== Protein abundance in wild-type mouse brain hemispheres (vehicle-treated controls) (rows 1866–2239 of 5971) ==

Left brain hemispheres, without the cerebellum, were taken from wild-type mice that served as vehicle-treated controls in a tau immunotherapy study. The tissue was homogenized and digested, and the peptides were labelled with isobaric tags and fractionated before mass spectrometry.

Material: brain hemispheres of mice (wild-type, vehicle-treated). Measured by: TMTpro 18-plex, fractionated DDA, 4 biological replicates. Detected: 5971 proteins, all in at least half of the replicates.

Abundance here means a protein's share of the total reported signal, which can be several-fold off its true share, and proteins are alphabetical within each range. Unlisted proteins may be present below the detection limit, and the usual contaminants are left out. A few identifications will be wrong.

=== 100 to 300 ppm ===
Abhd11 (sn-1-specific diacylglycerol lipase ABHD11) [Q8K4F5]; Acad8 (Isobutyryl-CoA dehydrogenase, mitochondrial) [Q9D7B6]; Acsf3 (Malonate--CoA ligase ACSF3, mitochondrial) [Q3URE1]; Adgrl3 (Adhesion G protein-coupled receptor L3) [Q80TS3]; Adrm1 (Proteasomal ubiquitin receptor ADRM1) [Q9JKV1]; Aida (Axin interactor, dorsalization-associated protein) [Q8C4Q6]; Amer2 (APC membrane recruitment protein 2) [Q8CCJ4]; Anxa2 (Annexin A2) [P07356]; Ap1g1 (AP-1 complex subunit gamma-1) [P22892]; Apex1 (DNA repair nuclease/redox regulator APEX1) [P28352]; Arhgap21 (Rho GTPase-activating protein 21) [Q6DFV3]; Arhgap26 (Rho GTPase-activating protein 26) [Q6ZQ82]; Arxes2/Arxes1 (Adipocyte-related X-chromosome expressed sequence 2) [C0HK80]; Asl (Argininosuccinate lyase) [Q91YI0]; Atp5f1e (ATP synthase F(1) complex subunit epsilon, mitochondrial) [P56382].
Atpaf1 (ATP synthase mitochondrial F1 complex assembly factor 1) [Q811I0]; Baz1b (Tyrosine-protein kinase BAZ1B) [Q9Z277]; Bltp3b (Bridge-like lipid transfer protein family member 3B) [A2RSJ4]; Blvrb (Flavin reductase (NADPH)) [Q923D2]; Btf3 (Transcription factor BTF3) [Q64152]; Bzw1 (eIF5-mimic protein 2) [Q9CQC6]; Camsap1 (Calmodulin-regulated spectrin-associated protein 1) [A2AHC3]; Cbr3 (Carbonyl reductase [NADPH] 3) [Q8K354]; Ccdc88a (Girdin) [Q5SNZ0]; Cd81 (CD81 antigen) [P35762]; Cdc37 (Hsp90 co-chaperone Cdc37) [Q61081]; Celf2 (CUGBP Elav-like family member 2) [Q9Z0H4]; Chchd6 (MICOS complex subunit Mic25) [Q91VN4]; Clmn (Calmin) [Q8C5W0]; Cmpk2 (UMP-CMP kinase 2, mitochondrial) [Q3U5Q7].
Cmtm5 (CKLF-like MARVEL transmembrane domain-containing protein 5) [Q9D6G9]; Cnn3 (Calponin-3) [Q9DAW9]; Cops8 (COP9 signalosome complex subunit 8) [Q8VBV7]; Cpne2 (Copine-2) [P59108]; Crk (Adapter molecule crk) [Q64010]; Csnk1g3 (non-specific serine/threonine protein kinase) [A0A494BAP2]; Cst3 (Cystatin-C) [P21460]; Ctnnd2 (Catenin delta-2) [O35927]; Cyb5r1 (NADH-cytochrome b5 reductase 1) [Q9DB73]; Dag1 (Dystroglycan 1) [Q62165]; Dcakd (Dephospho-CoA kinase domain-containing protein) [Q8BHC4]; Ddah2 (Putative hydrolase DDAH2) [Q99LD8]; Ddi2 (Protein DDI1 homolog 2) [A2ADY9]; Denr (Density-regulated protein) [Q9CQJ6]; Dhodh (Dihydroorotate dehydrogenase (quinone), mitochondrial) [O35435].
Diaph2 (Protein diaphanous homolog 2) [O70566]; Dlgap1 (Disks large-associated protein 1) [Q9D415]; Dlgap2 (Disks large-associated protein 2) [Q8BJ42]; Dnaja3 (DnaJ homolog subfamily A member 3, mitochondrial) [Q99M87]; Dnajc13 (DnaJ heat shock protein family (Hsp40) member C13) [G3X922]; Ehd4 (EH domain-containing protein 4) [Q9EQP2]; Eif5 (Eukaryotic translation initiation factor 5) [P59325]; Eipr1 (EARP and GARP complex-interacting protein 1) [Q8K0G5]; Ephx1 (Epoxide hydrolase 1) [Q9D379]; Ergic1 (Endoplasmic reticulum-Golgi intermediate compartment protein 1) [Q9DC16]; Etf1 (Eukaryotic peptide chain release factor subunit 1) [Q8BWY3]; Exoc1 (Exocyst complex component 1) [Q8R3S6]; Exoc3 (Exocyst complex component 3) [Q6KAR6]; Farsa (Phenylalanine--tRNA ligase alpha subunit) [Q8C0C7]; Fbl (rRNA 2'-O-methyltransferase fibrillarin) [P35550].
Fcsk (L-fucose kinase) [Q7TMC8]; Fmnl2 (Formin-like protein 2) [A2APV2]; Fn3krp (Ketosamine-3-kinase) [Q8K274]; Glg1 (Golgi apparatus protein 1) [Q61543]; Gmfb (Glia maturation factor beta) [Q9CQI3]; Gng4 (Guanine nucleotide-binding protein G(I)/G(S)/G(O) subunit gamma-4) [P50153]; Gnpda2 (Glucosamine-6-phosphate deaminase 2) [Q9CRC9]; Golgb1 (Golgin B1) [E9PVZ8]; Gpcpd1 (Glycerophosphocholine phosphodiesterase GPCPD1) [Q8C0L9]; Gpx4 (Phospholipid hydroperoxide glutathione peroxidase GPX4) [O70325]; Grin2a (Glutamate receptor ionotropic, NMDA 2A) [P35436]; Grm7 (Metabotropic glutamate receptor 7) [Q68ED2]; Gstk1 (Glutathione S-transferase kappa 1) [Q9DCM2]; Hacd3 (Very-long-chain (3R)-3-hydroxyacyl-CoA dehydratase 3) [Q8K2C9]; Hist2h2aa1/H2aj/H2ac20 (Histone H2A type 2-A) [Q6GSS7].
Htra2 (Serine protease HTRA2, mitochondrial) [Q9JIY5]; Ilvbl (2-hydroxyacyl-CoA lyase 2) [Q8BU33]; Inpp5a (Inositol polyphosphate-5-phosphatase A) [Q7TNC9]; Itfg1 (T-cell immunomodulatory protein) [Q99KW9]; Jup (Junction plakoglobin) [Q02257]; Kiaa1549 (UPF0606 protein KIAA1549) [Q68FD9]; Kif3c (Kinesin-like protein KIF3C) [O35066]; Klc2 (Kinesin light chain 2) [O88448]; Lancl1 (Glutathione S-transferase LANCL1) [O89112]; Ldb1 (LIM domain-binding protein 1) [P70662]; Lgi3 (Leucine-rich repeat LGI family member 3) [Q8K406]; Lin7a (Protein lin-7 homolog A) [Q8JZS0]; Lrrc4b (Leucine-rich repeat-containing protein 4B) [P0C192]; Lrrc8a (Volume-regulated anion channel subunit LRRC8A) [Q80WG5]; Luzp1 (Leucine zipper protein 1) [Q8R4U7].
Lypla1 (Acyl-protein thioesterase 1) [P97823]; Maip1 (m-AAA protease-interacting protein 1, mitochondrial) [Q8BHE8]; Map1lc3a (Microtubule-associated protein 1 light chain 3 alpha) [Q91VR7]; Map2k6 (Dual specificity mitogen-activated protein kinase kinase 6) [P70236]; Mat2b (Methionine adenosyltransferase 2 subunit beta) [Q99LB6]; Mfsd4a (Major facilitator superfamily domain-containing protein 4A) [Q6PDC8]; Micu3 (Calcium uptake protein 3, mitochondrial) [Q9CTY5]; Mrpl12 (Large ribosomal subunit protein bL12m) [Q9DB15]; Mrps27 (Small ribosomal subunit protein mS27) [Q8BK72]; Mtdh (Protein LYRIC) [Q80WJ7]; Mtmr9 (Myotubularin-related protein 9) [Q9Z2D0]; Mycbp2 (E3 ubiquitin-protein ligase MYCBP2) [Q7TPH6]; Ndufaf2 (NADH dehydrogenase [ubiquinone] 1 alpha subcomplex assembly factor 2) [Q59J78]; Nfs1 (Cysteine desulfurase) [Q9Z1J3]; Nova1 (RNA-binding protein Nova-1) [Q9JKN6].
Nptx1 (Neuronal pentraxin-1) [Q62443]; Nrdc (Nardilysin) [Q8BHG1]; Nrp2 (Neuropilin-2) [O35375]; Nsd1 (Histone-lysine N-methyltransferase, H3 lysine-36 specific) [O88491]; Pafah1b3 (Platelet-activating factor acetylhydrolase IB subunit alpha1) [Q61205]; Pak3 (Serine/threonine-protein kinase PAK 3) [Q61036]; Papss1 (Bifunctional 3'-phosphoadenosine 5'-phosphosulfate synthase 1) [Q60967]; Pcdh17 (Protocadherin 17) [E9PXF0]; Pcp4l1 (Purkinje cell protein 4-like protein 1) [Q6W8Q3]; Pde1a (Dual specificity calcium/calmodulin-dependent 3',5'-cyclic nucleotide phosphodiesterase 1A) [Q61481]; Pfdn1 (Prefoldin subunit 1) [Q9CWM4]; Pfdn5 (Prefoldin subunit 5) [Q9WU28]; Ppp2r5a (Serine/threonine-protein phosphatase 2A 56 kDa regulatory subunit alpha isoform) [Q6PD03]; Ppp6r1 (Serine/threonine-protein phosphatase 6 regulatory subunit 1) [Q7TSI3]; Ppp6r2 (Serine/threonine-protein phosphatase 6 regulatory subunit 2) [Q8R3Q2].
Prex1 (Phosphatidylinositol 3,4,5-trisphosphate-dependent Rac exchanger 1 protein) [Q69ZK0]; Prkag2 (5'-AMP-activated protein kinase subunit gamma-2) [Q91WG5]; Prmt1 (Protein arginine N-methyltransferase 1) [Q9JIF0]; Ptgr2 (Prostaglandin reductase 2) [Q8VDQ1]; Ptpn5 (Tyrosine-protein phosphatase non-receptor type 5) [P54830]; Ptpra (Receptor-type tyrosine-protein phosphatase alpha) [P18052]; Rab11fip2 (Rab11 family-interacting protein 2) [G3XA57]; Rab4b (Ras-related protein Rab-4B) [Q91ZR1]; Ralgapa1 (Ral GTPase-activating protein subunit alpha-1) [Q6GYP7]; Ralgapb (Ral GTPase-activating protein subunit beta) [Q8BQZ4]; Rb1cc1 (RB1-inducible coiled-coil protein 1) [Q9ESK9]; Rbm39 (RNA-binding protein 39) [Q8VH51]; Rcc2 (Protein RCC2) [Q8BK67]; Rgs14 (Regulator of G-protein signaling 14) [P97492]; Rhot1 (Mitochondrial Rho GTPase 1) [Q8BG51].
Rimbp2 (RIMS-binding protein 2) [A0A571BDA2]; Rims2 (Regulating synaptic membrane exocytosis protein 2) [Q9EQZ7]; Rnh1 (Ribonuclease inhibitor) [Q91VI7]; Rnmt (mRNA cap guanine-N(7) methyltransferase) [Q9D0L8]; Rnps1 (RNA-binding protein with serine-rich domain 1) [Q99M28]; Rpl18 (Large ribosomal subunit protein eL18) [P35980]; Rpl29 (Large ribosomal subunit protein eL29) [P47915]; Rpl34 (Large ribosomal subunit protein eL34) [Q9D1R9]; Rps19 (Small ribosomal subunit protein eS19) [Q9CZX8]; Sccpdh (Saccharopine dehydrogenase-like oxidoreductase) [Q8R127]; Scn1b (Sodium channel regulatory subunit beta-1) [P97952]; Sec23ip (SEC23-interacting protein) [Q6NZC7]; Sema4d (Semaphorin-4D) [O09126]; Serpina1b (Alpha-1-antitrypsin 1-2) [P22599]; Sgsm1 (Small G protein signaling modulator 1) [Q8BPQ7].
Sh3bgrl (Adapter Sh3bgrl) [Q9JJU8]; Sik3 (Serine/threonine-protein kinase SIK3) [Q6P4S6]; Slc17a6 (Vesicular glutamate transporter 2) [Q8BLE7]; Slc25a27 (Mitochondrial uncoupling protein 4) [Q9D6D0]; Slc25a51 (Mitochondrial nicotinamide adenine dinucleotide transporter SLC25A51) [Q5HZI9]; Slc2a1 (Solute carrier family 2, facilitated glucose transporter member 1) [P17809]; Smap2 (Stromal membrane-associated protein 2) [Q7TN29]; Smc1a (Structural maintenance of chromosomes protein 1A) [Q9CU62]; Smc3 (Structural maintenance of chromosomes protein 3) [Q9CW03]; Snap29 (Synaptosomal-associated protein 29) [Q9ERB0]; Snrk (SNF-related serine/threonine-protein kinase) [Q8VDU5]; Snrnp70 (U1 small nuclear ribonucleoprotein 70 kDa) [Q62376]; Snx30 (Sorting nexin-30) [Q8CE50]; Sorcs2 (VPS10 domain-containing receptor SorCS2) [Q9EPR5]; Srm (Spermidine synthase) [Q64674].
Srp68 (Signal recognition particle subunit SRP68) [Q8BMA6]; Srrt (Serrate RNA effector molecule homolog) [Q99MR6]; Srsf2 (Serine/arginine-rich splicing factor 2) [Q62093]; Srsf3 (Serine/arginine-rich splicing factor 3) [P84104]; Srsf5 (Serine/arginine-rich splicing factor 5) [O35326]; Stk38l (Serine/threonine-protein kinase 38-like) [Q7TSE6]; Tacc1 (Transforming acidic coiled-coil-containing protein 1) [Q6Y685]; Taok2 (Serine/threonine-protein kinase TAO2) [Q6ZQ29]; Tcerg1 (Transcription elongation regulator 1) [Q8CGF7]; Tenm4 (Teneurin-4) [Q3UHK6]; Timm23 (Mitochondrial import inner membrane translocase subunit Tim23) [Q9WTQ8]; Tm9sf2 (Transmembrane 9 superfamily member 2) [P58021]; Tmem263 (Transmembrane protein 263) [Q9DAM7]; Tmpo (Lamina-associated polypeptide 2, isoforms beta/delta/epsilon/gamma) [Q61029]; Tmsb10 (Thymosin beta-10) [Q6ZWY8].
Tmx3 (Protein disulfide-isomerase TMX3) [Q8BXZ1]; Tnpo2 (Transportin-2) [Q99LG2]; Trim3 (Tripartite motif-containing protein 3) [Q9R1R2]; Trnt1 (CCA tRNA nucleotidyltransferase 1, mitochondrial) [Q8K1J6]; Ubxn6 (UBX domain-containing protein 6) [Q99PL6]; Utrn (Utrophin) [E9Q6R7]; Vps51 (Vacuolar protein sorting-associated protein 51 homolog) [Q3UVL4]; Vps52 (Vacuolar protein sorting-associated protein 52 homolog) [Q8C754]; Wdr47 (WD repeat-containing protein 47) [Q8CGF6]; Wipi2 (WD repeat domain phosphoinositide-interacting protein 2) [Q80W47]; Ywhaq (14-3-3 protein theta) [P68254]; Znf512 (Zinc finger protein 512) [Q69Z99].

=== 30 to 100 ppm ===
Abhd14b (Putative protein-lysine deacylase ABHD14B) [Q8VCR7]; Abhd16a (Phosphatidylserine lipase ABHD16A) [Q9Z1Q2]; Acbd6 (Acyl-CoA-binding domain-containing protein 6) [Q9D061]; Acox1 (Peroxisomal acyl-coenzyme A oxidase 1) [Q9R0H0]; Acss2 (Acetyl-coenzyme A synthetase, cytoplasmic) [Q9QXG4]; Agap3 (Arf-GAP with GTPase, ANK repeat and PH domain-containing protein 3) [Q8VHH5]; Ahi1 (Jouberin) [Q8K3E5]; Anln (Anillin) [Q8K298]; Anxa11 (Annexin A11) [P97384]; Ap3b1 (AP-3 complex subunit beta-1) [Q9Z1T1]; Ap3s1 (AP-3 complex subunit sigma-1) [Q9DCR2]; Apbb1 (Amyloid beta precursor protein binding family B member 1) [Q9QXJ1]; Aplp1 (Amyloid beta precursor like protein 1) [Q03157]; Apoo (MICOS complex subunit Mic26) [Q9DCZ4]; Arhgdib (Rho GDP-dissociation inhibitor 2) [Q61599]; Arih1 (E3 ubiquitin-protein ligase ARIH1) [Q9Z1K5]; Armc6 (Armadillo repeat-containing protein 6) [Q8BNU0]; Atg2b (Autophagy-related protein 2 homolog B) [Q80XK6]; Avl9 (Late secretory pathway protein AVL9 homolog) [Q80U56]; Bcas3 (BCAS3 microtubule associated cell migration factor) [Q8CCN5]; Bcat1 (Branched-chain-amino-acid aminotransferase, cytosolic) [P24288]; Begain (Brain-enriched guanylate kinase-associated protein) [Q68EF6]; Bltp1 (Bridge-like lipid transfer protein family member 1) [A2AAE1]; Brsk2 (BR serine/threonine kinase 2) [G3UWV4]; Ca8 (Carbonic anhydrase-related protein) [P28651]; Cacna1e (Voltage-dependent R-type calcium channel subunit alpha-1E) [Q61290]; Cad (Multifunctional protein CAD) [B2RQC6].
Cadps2 (Calcium-dependent secretion activator 2) [Q8BYR5]; Cald1 (Caldesmon 1) [E9QA15]; Camk2n1 (Calcium/calmodulin-dependent protein kinase II inhibitor 1) [Q6QWF9]; Camkk1 (Calcium/calmodulin-dependent protein kinase kinase 1) [Q8VBY2]; Cc2d1a (Coiled-coil and C2 domain-containing protein 1A) [Q8K1A6]; Ccdc25 (Coiled-coil domain-containing protein 25) [Q78PG9]; Cdc16 (Cell division cycle protein 16 homolog) [Q8R349]; Cdc5l (Cell division cycle 5-like protein) [Q6A068]; Cdh11 (Cadherin-11) [P55288]; Cdk14 (Cyclin-dependent kinase 14) [O35495]; Cdk18 (Cyclin-dependent kinase 18) [Q04899]; Cdk5 (Cyclin-dependent kinase 5) [P49615]; Cfdp1 (Craniofacial development protein 1) [O88271]; Cirbp (Cold-inducible RNA-binding protein) [P60824]; Cisd1 (CDGSH iron-sulfur domain-containing protein 1) [Q91WS0]; Clpp (ATP-dependent Clp protease proteolytic subunit, mitochondrial) [O88696]; Cnot1 (CCR4-NOT transcription complex subunit 1) [Q6ZQ08]; Col4a2 (Collagen alpha-2(IV) chain) [P08122]; Copg1 (Coatomer subunit gamma-1) [Q9QZE5]; Coro2a (Coronin-2A) [Q8C0P5]; Cpeb3 (Cytoplasmic polyadenylation element-binding protein 3) [Q7TN99]; Ctnnd1 (Catenin delta-1) [P30999]; Ctsa (Lysosomal protective protein) [P16675]; Cttnbp2 (Cortactin-binding protein 2) [B9EJA2]; Cul4a (Cullin-4A) [Q3TCH7]; Cyfip1 (Cytoplasmic FMR1-interacting protein 1) [Q7TMB8]; Czib (CXXC motif containing zinc binding protein) [Q8BHG2].
Dagla (Diacylglycerol lipase-alpha) [Q6WQJ1]; Ddc (Aromatic-L-amino-acid decarboxylase) [O88533]; Dgkh (Diacylglycerol kinase eta) [D3YXJ0]; Dhrs4 (Dehydrogenase/reductase SDR family member 4) [Q99LB2]; Dhx30 (ATP-dependent RNA helicase DHX30) [Q99PU8]; Dmxl1 (DmX-like protein 1) [Q6PNC0]; Dnajb4 (DnaJ homolog subfamily B member 4) [Q9D832]; Dnajc7 (DnaJ homolog subfamily C member 7) [Q9QYI3]; Dock4 (Dedicator of cytokinesis protein 4) [P59764]; Dpp8 (Dipeptidyl peptidase 8) [Q80YA7]; Drg1 (Developmentally-regulated GTP-binding protein 1) [P32233]; Echdc1 (Ethylmalonyl-CoA decarboxylase) [Q9D9V3]; Eif3f (Eukaryotic translation initiation factor 3 subunit F) [Q9DCH4]; Eif3i (Eukaryotic translation initiation factor 3 subunit I) [Q9QZD9]; Eif4a1 (Eukaryotic initiation factor 4A-I) [P60843]; Eif4e (Eukaryotic translation initiation factor 4E) [P63073]; Elmo2 (Engulfment and cell motility protein 2) [Q8BHL5]; Enah (Protein enabled homolog) [Q03173]; Epb41 (Protein 4.1) [P48193]; Epdr1 (Mammalian ependymin-related protein 1) [Q99M71]; Fahd2a (Oxaloacetate tautomerase Fahd2a, mitochondrial) [Q3TC72]; Fhl1 (Four and a half LIM domains protein 1) [P97447]; Gaa (Lysosomal alpha-glucosidase) [P70699]; Gcdh (Glutaryl-CoA dehydrogenase, mitochondrial) [Q60759]; Gde1 (Glycerophosphodiester phosphodiesterase 1) [Q9JL56]; Gigyf1 (GRB10-interacting GYF protein 1) [Q99MR1]; Gng13 (Guanine nucleotide-binding protein G(I)/G(S)/G(O) subunit gamma-13) [Q9JMF3].
Gpc1 (Glypican-1) [Q9QZF2]; Gpsm1 (G-protein-signaling modulator 1) [Q6IR34]; Gucy1a2 (Guanylate cyclase soluble subunit alpha-2) [F8VQK3]; Hcn1 (Potassium/sodium hyperpolarization-activated cyclic nucleotide-gated channel 1) [O88704]; Hdac11 (Histone deacetylase 11) [Q91WA3]; Hibadh (3-hydroxyisobutyrate dehydrogenase, mitochondrial) [Q99L13]; Hip1 (Huntingtin-interacting protein 1) [Q8VD75]; Hmgb3 (High mobility group protein B3) [O54879]; Ipo9 (Importin-9) [Q91YE6]; Iqsec3 (IQ motif and SEC7 domain-containing protein 3) [Q3TES0]; Iscu (Iron-sulfur cluster assembly enzyme ISCU) [Q9D7P6]; Itgb1 (Integrin beta-1) [P09055]; Kcnj10 (ATP-sensitive inward rectifier potassium channel 10) [Q9JM63]; Kcnq2 (Potassium voltage-gated channel subfamily KQT member 2) [Q9Z351]; Kgd4 (Alpha-ketoglutarate dehydrogenase component 4) [Q9CQX8]; Lamtor3 (Ragulator complex protein LAMTOR3) [O88653]; Limch1 (LIM and calponin homology domains-containing protein 1) [Q3UH68]; Lrsam1 (E3 ubiquitin-protein ligase LRSAM1) [Q80ZI6]; Luc7l (Putative RNA-binding protein Luc7-like 1) [Q9CYI4]; Mark4 (MAP/microtubule affinity-regulating kinase 4) [Q8CIP4]; Mesd (LRP chaperone MESD) [Q9ERE7]; Mtco2 (Cytochrome c oxidase subunit 2) [P00405]; Mto1 (5-taurinomethyluridine-[tRNA] synthase subunit MTO1, mitochondrial) [Q923Z3]; Mtx1 (Metaxin-1) [P47802]; Myo16 (Unconventional myosin-XVI) [Q5DU14]; Nck1 (SH2/SH3 adapter protein Nck1) [Q99M51]; Ndufb11 (NADH dehydrogenase [ubiquinone] 1 beta subcomplex subunit 11, mitochondrial) [O09111].
Neo1 (Neogenin) [P97798]; Nif3l1 (NIF3-like protein 1) [Q9EQ80]; Nisch (Nischarin) [Q80TM9]; Nop58 (Nucleolar protein 58) [Q6DFW4]; Nrxn2 (Neurexin-2) [E9Q7X7]; Nudcd3 (NudC domain-containing protein 3) [Q8R1N4]; Nup205 (Nucleoporin 205) [A0A0J9YUD5]; Paip1 (Polyadenylate-binding protein-interacting protein 1) [Q8VE62]; Pdap1 (28 kDa heat- and acid-stable phosphoprotein) [Q3UHX2]; Pdk1 ([Pyruvate dehydrogenase (acetyl-transferring)] kinase isozyme 1, mitochondrial) [Q8BFP9]; Pepd (Xaa-Pro dipeptidase) [Q11136]; Pgls (6-phosphogluconolactonase) [Q9CQ60]; Phkb (Phosphorylase b kinase regulatory subunit beta) [Q7TSH2]; Plch2 (1-phosphatidylinositol 4,5-bisphosphate phosphodiesterase eta-2) [A2AP18]; Plin3 (Perilipin-3) [Q9DBG5]; Plxnb2 (Plexin-B2) [B2RXS4]; Pmm2 (Phosphomannomutase 2) [Q9Z2M7]; Pon2 (Serum paraoxonase/arylesterase 2) [Q62086]; Ppt1 (Palmitoyl-protein thioesterase 1) [O88531]; Preb (Guanine nucleotide-exchange factor SEC12) [Q9WUQ2]; Prodh (Proline dehydrogenase 1, mitochondrial) [Q9WU79]; Psd (PH and SEC7 domain-containing protein 1) [Q5DTT2]; Psmb1 (Proteasome subunit beta type-1) [O09061]; Psmb6 (Proteasome subunit beta type-6) [Q60692]; Rab3c (Ras-related protein Rab-3C) [P62823]; Rcn1 (Reticulocalbin-1) [Q05186]; Rdh14 (Retinol dehydrogenase 14) [Q9ERI6].
Reps2 (RalBP1-associated Eps domain-containing protein 2) [Q80XA6]; Rnf14 (E3 ubiquitin-protein ligase RNF14) [Q9JI90]; Robo2 (Roundabout homolog 2) [Q7TPD3]; Rpl22 (Large ribosomal subunit protein eL22) [P67984]; Rpl35 (Large ribosomal subunit protein uL29) [Q6ZWV7]; Rps15a (Small ribosomal subunit protein uS8) [P62245]; S100a13 (Protein S100-A13) [P97352]; Sarnp (SAP domain-containing ribonucleoprotein) [Q9D1J3]; Sbds (Ribosome maturation protein SBDS) [P70122]; Scamp3 (Secretory carrier-associated membrane protein 3) [O35609]; Scyl2 (SCY1-like protein 2) [Q8CFE4]; Serpine2 (Glia-derived nexin) [Q07235]; Shroom2 (Protein Shroom2) [A2ALU4]; Slc25a13 (Electrogenic aspartate/glutamate antiporter SLC25A13, mitochondrial) [Q9QXX4]; Slc25a20 (Mitochondrial carnitine/acylcarnitine carrier protein) [Q9Z2Z6]; Slc27a1 (Long-chain fatty acid transport protein 1) [Q60714]; Slc30a1 (Proton-coupled zinc antiporter SLC30A1) [Q60738]; Slmap (Sarcolemmal membrane-associated protein) [Q3URD3]; Smarca5 (SWI/SNF-related matrix-associated actin-dependent regulator of chromatin subfamily A member 5) [Q91ZW3]; Sncg (Gamma-synuclein) [Q9Z0F7]; Sorl1 (Sortilin-related receptor) [O88307]; Sos1 (Son of sevenless homolog 1) [Q62245]; Spart (Spartin) [Q8R1X6]; Src (Proto-oncogene tyrosine-protein kinase Src) [P05480]; Stat3 (Signal transducer and activator of transcription 3) [P42227]; Stk32c (Serine/threonine-protein kinase 32C) [Q8QZV4]; Stt3b (Dolichyl-diphosphooligosaccharide--protein glycosyltransferase subunit STT3B) [Q3TDQ1].
Taco1 (Translational activator of cytochrome c oxidase 1) [Q8K0Z7]; Tars3 (Threonine--tRNA ligase 2, cytoplasmic) [Q8BLY2]; Tenm2 (Teneurin-2) [Q9WTS5]; Tial1 (Nucleolysin TIAR) [P70318]; Timm13 (Mitochondrial import inner membrane translocase subunit Tim13) [P62075]; Tiprl (TIP41-like protein) [Q8BH58]; Tmcc1 (Transmembrane and coiled-coil domains protein 1) [Q69ZZ6]; Tnpo3 (Transportin-3) [Q6P2B1]; Trim9 (E3 ubiquitin-protein ligase TRIM9) [Q8C7M3]; Tsnax (Translin-associated protein X) [Q9QZE7]; Txndc5 (Thioredoxin domain-containing protein 5) [Q91W90]; Ube4b (Ubiquitin conjugation factor E4 B) [Q9ES00]; Ubtf (Nucleolar transcription factor 1) [P25976]; Usp24 (Ubiquitin carboxyl-terminal hydrolase 24) [B1AY13]; Vps11 (Vacuolar protein sorting-associated protein 11 homolog) [Q91W86]; Vps16 (Vacuolar protein sorting-associated protein 16 homolog) [Q920Q4]; Vps39 (Vam6/Vps39-like protein) [Q8R5L3]; Vps41 (Vacuolar protein sorting-associated protein 41 homolog) [Q5KU39]; Vwa5a (von Willebrand factor A domain-containing protein 5A) [Q99KC8]; Wnk2 (Serine/threonine-protein kinase WNK2) [Q3UH66].